# npm1a – Nucleophosmin in Danio rerio [E7FCU0]

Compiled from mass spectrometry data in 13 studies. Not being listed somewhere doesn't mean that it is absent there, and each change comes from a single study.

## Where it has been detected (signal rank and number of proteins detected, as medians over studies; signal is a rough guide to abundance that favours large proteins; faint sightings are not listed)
larval trunk — no. 340 of 5700 (1 study)
PAC2 cells — no. 400 of 6400 (1 study)
gastrointestinal tract — no. 280 of 1700 (1 study)
endothelial cells — no. 310 of 2000 (1 study)
testis — no. 310 of 1100 (1 study)
gut — no. 230 of 480 (1 study)
larva — no. 880 of 3700 (2 studies, 390 to 1400)
embryo — no. 1100 of 2700 (2 studies, 1000 to 1100)
sperm — no. 1500 of 4700 (1 study)
atrium — no. 2400 of 5300 (1 study)
eye — no. 1800 of 2700 (1 study)
ventricle — no. 2600 of 5000 (1 study)

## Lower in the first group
day 28 (late stationary phase) vs day 4 (early exponential phase) — zebrafish PAC2 embryonic cell line cultured cells — 3.6x (n=3)
day 18 (early stationary phase) vs day 7 (mid-exponential phase) — zebrafish PAC2 embryonic cell line cultured cells — 2.7x (n=3)